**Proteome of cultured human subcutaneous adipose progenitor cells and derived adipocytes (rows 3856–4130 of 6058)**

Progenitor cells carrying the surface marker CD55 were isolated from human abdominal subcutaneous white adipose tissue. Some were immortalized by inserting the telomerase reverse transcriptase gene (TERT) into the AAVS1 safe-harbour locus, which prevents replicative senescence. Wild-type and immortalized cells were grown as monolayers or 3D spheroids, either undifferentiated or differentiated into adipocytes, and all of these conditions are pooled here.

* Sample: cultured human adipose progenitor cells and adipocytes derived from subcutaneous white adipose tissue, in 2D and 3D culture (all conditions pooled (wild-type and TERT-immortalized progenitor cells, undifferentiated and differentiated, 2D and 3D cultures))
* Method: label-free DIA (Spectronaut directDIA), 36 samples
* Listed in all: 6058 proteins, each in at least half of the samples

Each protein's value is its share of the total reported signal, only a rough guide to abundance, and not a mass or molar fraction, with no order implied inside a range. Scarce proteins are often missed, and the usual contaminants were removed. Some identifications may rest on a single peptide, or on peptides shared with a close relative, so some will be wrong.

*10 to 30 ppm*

| gene name | protein id | description |
| --- | --- | --- |
| ABCA1 | O95477 | Phospholipid-transporting ATPase ABCA1 |
| ABCC1 | P33527 | Multidrug resistance-associated protein 1 |
| ABRAXAS2 | Q15018 | BRISC complex subunit Abraxas 2 |
| ACP6 | Q9NPH0 | Lysophosphatidic acid phosphatase type 6 |
| ACSS1 | Q9NUB1 | Acetyl-coenzyme A synthetase 2-like, mitochondrial |
| ADGRE5 | P48960 | Adhesion G protein-coupled receptor E5 |
| ADSS1 | Q8N142 | Adenylosuccinate synthetase isozyme 1 |
| AFDN | P55196 | Afadin |
| AFG2A | Q8NB90 | ATPase family gene 2 protein homolog A |
| AFG2B | Q9BVQ7 | ATPase family gene 2 protein homolog B |
| AGA | P20933 | N(4)-(beta-N-acetylglucosaminyl)-L-asparaginase |
| AGPAT3 | Q9NRZ7 | 1-acyl-sn-glycerol-3-phosphate acyltransferase gamma |
| ALCAM | Q13740 | CD166 antigen |
| ANGPTL4 | Q9BY76 | Angiopoietin-related protein 4 |
| ANTXR1 | Q9H6X2 | Anthrax toxin receptor 1 |
| AP1S1 | P61966 | AP-1 complex subunit sigma-1A |
| API5 | Q9BZZ5 | Apoptosis inhibitor 5 |
| APLP2 | Q06481 | Amyloid beta precursor like protein 2 |
| APTX | Q7Z2E3 | Aprataxin |
| ASAP2 | O43150 | Arf-GAP with SH3 domain, ANK repeat and PH domain-containing protein 2 |
| ASH2L | Q9UBL3 | Set1/Ash2 histone methyltransferase complex subunit ASH2 |
| ASPA | P45381 | Aspartoacylase |
| ATG12 | O94817 | Ubiquitin-like protein ATG12 |
| ATG14 | Q6ZNE5 | Beclin 1-associated autophagy-related key regulator |
| ATG3 | Q9NT62 | Ubiquitin-like-conjugating enzyme ATG3 |
| AURKAIP1 | Q9NWT8 | Small ribosomal subunit protein mS38 |
| BABAM1 | Q9NWV8 | BRISC and BRCA1-A complex member 1 |
| BAG5 | Q9UL15 | BAG family molecular chaperone regulator 5 |
| BLOC1S6 | Q9UL45 | Biogenesis of lysosome-related organelles complex 1 subunit 6 |
| BOLA3 | Q53S33 | BolA-like protein 3 |
| BORCS6 | Q96GS4 | BLOC-1-related complex subunit 6 |
| BRPF1 | P55201 | Peregrin |
| C18orf32 | Q8TCD1 | UPF0729 protein C18orf32 |
| C2orf88 | Q9BSF0 | Small membrane A-kinase anchor protein |
| CA2 | P00918 | Carbonic anhydrase 2 |
| CACTIN | Q8WUQ7 | Splicing factor Cactin |
| CCDC59 | Q9P031 | Thyroid transcription factor 1-associated protein 26 |
| CCDC86 | Q9H6F5 | Coiled-coil domain-containing protein 86 |
| CCDC91 | Q7Z6B0 | Coiled-coil domain-containing protein 91 |
| CDH13 | P55290 | Cadherin-13 |
| CENPV | Q7Z7K6 | Centromere protein V |
| CHD3 | Q12873 | Chromodomain-helicase-DNA-binding protein 3 |
| CHUK | O15111 | Inhibitor of nuclear factor kappa-B kinase subunit alpha |
| CMC1 | Q7Z7K0 | COX assembly mitochondrial protein homolog |
| CNOT2 | Q9NZN8 | CCR4-NOT transcription complex subunit 2 |
| COA4 | Q9NYJ1 | Cytochrome c oxidase assembly factor 4 homolog, mitochondrial |
| COBLL1 | Q53SF7 | Cordon-bleu protein-like 1 |
| COG3 | Q96JB2 | Conserved oligomeric Golgi complex subunit 3 |
| COG4 | Q9H9E3 | Conserved oligomeric Golgi complex subunit 4 |
| COG5 | Q9UP83 | Conserved oligomeric Golgi complex subunit 5 |
| COL12A1 | Q99715 | Collagen alpha-1(XII) chain |
| COL14A1 | Q05707 | Collagen alpha-1(XIV) chain |
| COMMD7 | Q86VX2 | COMM domain-containing protein 7 |
| COQ7 | Q99807 | NADPH-dependent 3-demethoxyubiquinone 3-hydroxylase, mitochondrial |
| CREB1 | P16220 | Cyclic AMP-responsive element-binding protein 1 |
| CRYBG3 | Q68DQ2 | Very large A-kinase anchor protein |
| CRYZL1 | O95825 | Quinone oxidoreductase-like protein 1 |
| CSNK1G3 | Q9Y6M4 | Casein kinase I isoform gamma-3 |
| CTPS2 | Q9NRF8 | CTP synthase 2 |
| CWC15 | Q9P013 | Spliceosome-associated protein CWC15 homolog |
| DDX20 | Q9UHI6 | Probable ATP-dependent RNA helicase DDX20 |
| DDX51 | Q8N8A6 | ATP-dependent RNA helicase DDX51 |
| DECR2 | Q9NUI1 | Peroxisomal 2,4-dienoyl-CoA reductase [(3E)-enoyl-CoA-producing] |
| DENND10P1 | Q6NSW5 | Putative DENN domain-containing protein 10 B |
| DERA | Q9Y315 | Deoxyribose-phosphate aldolase |
| DGKA | P23743 | Diacylglycerol kinase alpha |
| DHX32 | Q7L7V1 | Putative pre-mRNA-splicing factor ATP-dependent RNA helicase DHX32 |
| DIS3L2 | Q8IYB7 | DIS3-like exonuclease 2 |
| DMAP1 | Q9NPF5 | DNA methyltransferase 1-associated protein 1 |
| DNAJC2 | Q99543 | DnaJ homolog subfamily C member 2 |
| DNM1 | Q05193 | Dynamin-1 |
| DOK3 | Q7L591 | Docking protein 3 |
| DPAGT1 | Q9H3H5 | UDP-N-acetylglucosamine--dolichyl-phosphate N-acetylglucosaminephosphotransferase |
| DTX3L | Q8TDB6 | E3 ubiquitin-protein ligase DTX3L |
| EFR3A | Q14156 | Protein EFR3 homolog A |
| EIF1AD | Q8N9N8 | Probable RNA-binding protein EIF1AD |
| ELP2 | Q6IA86 | Elongator complex protein 2 |
| ENAH | Q8N8S7 | Protein enabled homolog |
| EPB41 | P11171 | Protein 4.1 |
| EPS8 | Q12929 | Epidermal growth factor receptor kinase substrate 8 |
| ERCC1 | P07992 | DNA excision repair protein ERCC-1 |
| EXD2 | Q9NVH0 | Exonuclease 3'-5' domain-containing protein 2 |
| F8 | P00451 | Coagulation factor VIII |
| FAM114A2 | Q9NRY5 | Protein FAM114A2 |
| FAM32A | Q9Y421 | Protein FAM32A |
| FHOD1 | Q9Y613 | FH1/FH2 domain-containing protein 1 |
| FTSJ1 | Q9UET6 | tRNA (cytidine(32)/guanosine(34)-2'-O)-methyltransferase |
| FYCO1 | Q9BQS8 | FYVE and coiled-coil domain-containing protein 1 |
| GALK2 | Q01415 | N-acetylgalactosamine kinase |
| GATD1 | Q8NB37 | Glutamine amidotransferase-like class 1 domain-containing protein 1 |
| GGCX | P38435 | Vitamin K-dependent gamma-carboxylase |
| GGT7 | Q9UJ14 | Glutathione hydrolase 7 |
| GHDC | Q8N2G8 | GH3 domain-containing protein |
| GNE | Q9Y223 | Bifunctional UDP-N-acetylglucosamine 2-epimerase/N-acetylmannosamine kinase |
| GNL2 | Q13823 | Nucleolar GTP-binding protein 2 |
| GOLM2 | Q6P4E1 | Protein GOLM2 |
| GON7 | Q9BXV9 | EKC/KEOPS complex subunit GON7 |
| GPATCH11 | Q8N954 | G patch domain-containing protein 11 |
| GSTA1/GSTA2 | P08263 | Glutathione S-transferase A1 |
| GTF2A1 | P52655 | Transcription initiation factor IIA subunit 1 |
| GTF2E2 | P29084 | Transcription initiation factor IIE subunit beta |
| GXYLT1 | Q4G148 | Glucoside xylosyltransferase 1 |
| H2AX | P16104 | Histone H2AX |
| HBS1L | Q9Y450 | HBS1-like protein |
| HERC4 | Q5GLZ8 | Probable E3 ubiquitin-protein ligase HERC4 |
| HGH1 | Q9BTY7 | Protein HGH1 homolog |
| HIF1AN | Q9NWT6 | Hypoxia-inducible factor 1-alpha inhibitor |
| HMGCR | P04035 | 3-hydroxy-3-methylglutaryl-coenzyme A reductase |
| HNRNPLL | Q8WVV9 | Heterogeneous nuclear ribonucleoprotein L-like |
| HPF1 | Q9NWY4 | Histone PARylation factor 1 |
| HS2ST1 | Q7LGA3 | Heparan sulfate 2-O-sulfotransferase 1 |
| HSF1 | Q00613 | Heat shock factor protein 1 |
| HSPA14 | Q0VDF9 | Heat shock 70 kDa protein 14 |
| IFIT5 | Q13325 | Interferon-induced protein with tetratricopeptide repeats 5 |
| IMP3 | Q9NV31 | U3 small nucleolar ribonucleoprotein protein IMP3 |
| IQSEC1 | Q6DN90 | IQ motif and SEC7 domain-containing protein 1 |
| IRF2BP2 | Q7Z5L9 | Interferon regulatory factor 2-binding protein 2 |
| JMY | Q8N9B5 | Junction-mediating and -regulatory protein |
| KIF1B | O60333 | Kinesin-like protein KIF1B |
| KIF2A | O00139 | Kinesin-like protein KIF2A |
| KLHL22 | Q53GT1 | Kelch-like protein 22 |
| LAMTOR2 | Q9Y2Q5 | Ragulator complex protein LAMTOR2 |
| LAS1L | Q9Y4W2 | Ribosomal biogenesis protein LAS1L |
| LGALS12 | Q96DT0 | Galectin-12 |
| LLPH | Q9BRT6 | Protein LLP homolog |
| LRCH3 | Q96II8 | DISP complex protein LRCH3 |
| LXN | Q9BS40 | Latexin |
| LYAR | Q9NX58 | Cell growth-regulating nucleolar protein |
| LZTFL1 | Q9NQ48 | Leucine zipper transcription factor-like protein 1 |
| MAK16 | Q9BXY0 | Protein MAK16 homolog |
| MAN2B2 | Q9Y2E5 | Epididymis-specific alpha-mannosidase |
| MAP2K3 | P46734 | Dual specificity mitogen-activated protein kinase kinase 3 |
| MAPK7 | Q13164 | Mitogen-activated protein kinase 7 |
| MBNL2 | Q5VZF2 | Muscleblind-like protein 2 |
| MBOAT7 | Q96N66 | Membrane-bound acylglycerophosphatidylinositol O-acyltransferase MBOAT7 |
| MCUR1 | Q96AQ8 | Mitochondrial calcium uniporter regulator 1 |
| MED20 | Q9H944 | Mediator of RNA polymerase II transcription subunit 20 |
| METTL13 | Q8N6R0 | eEF1A lysine and N-terminal methyltransferase |
| MFAP4 | P55083 | Microfibril-associated glycoprotein 4 |
| MICALL1 | Q8N3F8 | MICAL-like protein 1 |
| MIOS | Q9NXC5 | GATOR2 complex protein MIOS |
| MOCS2 | O96007 | Molybdopterin synthase catalytic subunit |
| MRM3 | Q9HC36 | rRNA methyltransferase 3, mitochondrial |
| MRPL21 | Q7Z2W9 | Large ribosomal subunit protein bL21m |
| MRTFB | Q9ULH7 | Myocardin-related transcription factor B |
| MSTO1 | Q9BUK6 | Protein misato homolog 1 |
| MYEF2 | Q9P2K5 | Myelin expression factor 2 |
| MYO1E | Q12965 | Unconventional myosin-Ie |
| NAT14 | Q8WUY8 | Probable N-acetyltransferase 14 |
| NAT8L | Q8N9F0 | N-acetylaspartate synthetase |
| NAT9 | Q9BTE0 | Alpha/beta-tubulin-N-acetyltransferase 9 |
| NCEH1 | Q6PIU2 | Neutral cholesterol ester hydrolase 1 |
| NELFB | Q8WX92 | Negative elongation factor B |
| NFAT5 | O94916 | Nuclear factor of activated T-cells 5 |
| NISCH | Q9Y2I1 | Nischarin |
| NOPCHAP1 | Q8N5I9 | NOP protein chaperone 1 |
| NOSIP | Q9Y314 | Nitric oxide synthase-interacting protein |
| NOTCH2 | Q04721 | Neurogenic locus notch homolog protein 2 |
| NUFIP2 | Q7Z417 | FMR1-interacting protein NUFIP2 |
| NUMBL | Q9Y6R0 | Numb-like protein |
| NUP205 | Q92621 | Nuclear pore complex protein Nup205 |
| NUS1 | Q96E22 | Dehydrodolichyl diphosphate synthase complex subunit NUS1 |
| OVCA2 | Q8WZ82 | Esterase OVCA2 |
| PALLD | Q8WX93 | Palladin |
| PAPSS1 | O43252 | Bifunctional 3'-phosphoadenosine 5'-phosphosulfate synthase 1 |
| PARD3 | Q8TEW0 | Partitioning defective 3 homolog |
| PARN | O95453 | Poly(A)-specific ribonuclease PARN |
| PARP10 | Q53GL7 | Protein mono-ADP-ribosyltransferase PARP10 |
| PBRM1 | Q86U86 | Protein polybromo-1 |
| PDXP | Q96GD0 | Chronophin |
| PDZD11 | Q5EBL8 | PDZ domain-containing protein 11 |
| PELO | Q9BRX2 | Protein pelota homolog |
| PHC2 | Q8IXK0 | Polyhomeotic-like protein 2 |
| PI4KB | Q9UBF8 | Phosphatidylinositol 4-kinase beta |
| PIK3C2A | O00443 | Phosphatidylinositol 4-phosphate 3-kinase C2 domain-containing subunit alpha |
| PLAUR | Q03405 | Urokinase plasminogen activator surface receptor |
| PLCG1 | P19174 | 1-phosphatidylinositol 4,5-bisphosphate phosphodiesterase gamma-1 |
| PLEKHF1 | Q96S99 | Pleckstrin homology domain-containing family F member 1 |
| POLR2H | P52434 | DNA-directed RNA polymerases I, II, and III subunit RPABC3 |
| POP1 | Q99575 | Ribonucleases P/MRP protein subunit POP1 |
| POP4 | O95707 | Ribonuclease P protein subunit p29 |
| PPFIA1 | Q13136 | Liprin-alpha-1 |
| PPFIBP1 | Q86W92 | Liprin-beta-1 |
| PPP1R12A | O14974 | Protein phosphatase 1 regulatory subunit 12A |
| PPP2R2D | Q66LE6 | Serine/threonine-protein phosphatase 2A 55 kDa regulatory subunit B delta isoform |
| PPP4C | P60510 | Serine/threonine-protein phosphatase 4 catalytic subunit |
| PPP6R3 | Q5H9R7 | Serine/threonine-protein phosphatase 6 regulatory subunit 3 |
| PRKAG1 | P54619 | 5'-AMP-activated protein kinase subunit gamma-1 |
| PRRC2A | P48634 | Protein PRRC2A |
| PTPRS | Q13332 | Receptor-type tyrosine-protein phosphatase S |
| QSOX2 | Q6ZRP7 | Sulfhydryl oxidase 2 |
| RAB12 | Q6IQ22 | Ras-related protein Rab-12 |
| RAB9B | Q9NP90 | Ras-related protein Rab-9B |
| RAMAC | Q9BTL3 | RNA guanine-N7 methyltransferase activating subunit |
| RAVER1 | Q8IY67 | Ribonucleoprotein PTB-binding 1 |
| RB1CC1 | Q8TDY2 | RB1-inducible coiled-coil protein 1 |
| RBM10 | P98175 | RNA-binding protein 10 |
| RELCH | Q9P260 | RAB11-binding protein RELCH |
| RICTOR | Q6R327 | Rapamycin-insensitive companion of mTOR |
| RNF123 | Q5XPI4 | E3 ubiquitin-protein ligase RNF123 |
| RNF213 | Q63HN8 | E3 ubiquitin-protein ligase RNF213 |
| RNF40 | O75150 | E3 ubiquitin-protein ligase BRE1B |
| RPTOR | Q8N122 | Regulatory-associated protein of mTOR |
| RUSF1 | Q96GQ5 | RUS family member 1 |
| S100B | P04271 | Protein S100-B |
| SASH1 | O94885 | SAM and SH3 domain-containing protein 1 |
| SC5D | O75845 | Lathosterol oxidase |
| SEC23B | Q15437 | Protein transport protein Sec23B |
| SEC24A | O95486 | Protein transport protein Sec24A |
| SELENOS | Q9BQE4 | Selenoprotein S |
| SH3D19 | A0A0U1RQE4 | Isoform of Q5HYK7, SH3 domain-containing protein 19 |
| SLC25A15 | Q9Y619 | Mitochondrial ornithine transporter 1 |
| SLC25A16 | P16260 | Solute carrier family 25 member 16 |
| SLC25A18 | Q9H1K4 | Mitochondrial glutamate carrier 2 |
| SLC25A25 | Q6KCM7 | Mitochondrial adenyl nucleotide antiporter SLC25A25 |
| SLC30A9 | Q6PML9 | Proton-coupled zinc antiporter SLC30A9, mitochondrial |
| SLC39A14 | Q15043 | Metal cation symporter ZIP14 |
| SLC39A6 | Q13433 | Zinc transporter ZIP6 |
| SMIM8 | Q96KF7 | Small integral membrane protein 8 |
| SNX29 | Q8TEQ0 | Sorting nexin-29 |
| SPG21 | Q9NZD8 | Maspardin |
| SPRY1 | O43609 | Protein sprouty homolog 1 |
| SPRYD3 | Q8NCJ5 | SPRY domain-containing protein 3 |
| SRCIN1 | Q9C0H9 | SRC kinase signaling inhibitor 1 |
| SREK1 | Q8WXA9 | Splicing regulatory glutamine/lysine-rich protein 1 |
| STRIP1 | Q5VSL9 | Striatin-interacting protein 1 |
| SUPT6H | Q7KZ85 | Transcription elongation factor SPT6 |
| TAOK1 | Q7L7X3 | Serine/threonine-protein kinase TAO1 |
| TAP2 | Q03519 | Antigen peptide transporter 2 |
| TELO2 | Q9Y4R8 | Telomere length regulation protein TEL2 homolog |
| TES | Q9UGI8 | Testin |
| TEX2 | Q8IWB9 | Testis-expressed protein 2 |
| THNSL1 | Q8IYQ7 | Threonine synthase-like 1 |
| THTPA | Q9BU02 | Thiamine-triphosphatase |
| TIMM23 | O14925 | Mitochondrial import inner membrane translocase subunit Tim23 |
| TMEM192 | Q8IY95 | Transmembrane protein 192 |
| TMEM231 | Q9H6L2 | Transmembrane protein 231 |
| TMEM243 | Q9BU79 | Transmembrane protein 243 |
| TMEM9B | Q9NQ34 | Transmembrane protein 9B |
| TNC | P24821 | Tenascin |
| TNRC6B | Q9UPQ9 | Trinucleotide repeat-containing gene 6B protein |
| TOMM34 | Q15785 | Mitochondrial import receptor subunit TOM34 |
| TPRKB | Q9Y3C4 | EKC/KEOPS complex subunit TPRKB |
| TRIM26 | Q12899 | Tripartite motif-containing protein 26 |
| TRIM32 | Q13049 | E3 ubiquitin-protein ligase TRIM32 |
| TRIO | O75962 | Triple functional domain protein |
| TRIOBP | Q9H2D6 | TRIO and F-actin-binding protein |
| TRIP12 | Q14669 | E3 ubiquitin-protein ligase TRIP12 |
| TRMT61B | Q9BVS5 | tRNA (adenine(58)-N(1))-methyltransferase, mitochondrial |
| TTC17 | Q96AE7 | Tetratricopeptide repeat protein 17 |
| TUBGCP3 | Q96CW5 | Gamma-tubulin complex component 3 |
| TYK2 | P29597 | Non-receptor tyrosine-protein kinase TYK2 |
| UBE2V2 | Q15819 | Ubiquitin-conjugating enzyme E2 variant 2 |
| UBR1 | Q8IWV7 | E3 ubiquitin-protein ligase UBR1 |
| UBTD2 | Q8WUN7 | Ubiquitin domain-containing protein 2 |
| UBXN7 | O94888 | UBX domain-containing protein 7 |
| UGGT2 | Q9NYU1 | UDP-glucose:glycoprotein glucosyltransferase 2 |
| USP33 | Q8TEY7 | Ubiquitin carboxyl-terminal hydrolase 33 |
| USP47 | Q96K76 | Ubiquitin carboxyl-terminal hydrolase 47 |
| WDFY1 | Q8IWB7 | WD repeat and FYVE domain-containing protein 1 |
| WDR44 | Q5JSH3 | WD repeat-containing protein 44 |
| WDR7 | Q9Y4E6 | WD repeat-containing protein 7 |
| XPNPEP2 | O43895 | Xaa-Pro aminopeptidase 2 |
| XPO4 | Q9C0E2 | Exportin-4 |
| XXYLT1 | Q8NBI6 | Xyloside xylosyltransferase 1 |
| YIF1B | Q5BJH7 | Protein YIF1B |
| YY1 | P25490 | Transcriptional repressor protein YY1 |
| ZC3H14 | Q6PJT7 | Zinc finger CCCH domain-containing protein 14 |
| ZC3H18 | Q86VM9 | Zinc finger CCCH domain-containing protein 18 |
| ZEB2 | O60315 | Zinc finger E-box-binding homeobox 2 |
| ZNF22 | P17026 | Zinc finger protein 22 |
| ZNF787 | Q6DD87 | Zinc finger protein 787 |
| ZNG1C/ZNG1E/ZNG1A | Q5JTY5 | Zinc-regulated GTPase metalloprotein activator 1C |
| ZYG11B | Q9C0D3 | Protein zyg-11 homolog B |
| ZZEF1 | O43149 | Zinc finger ZZ-type and EF-hand domain-containing protein 1 |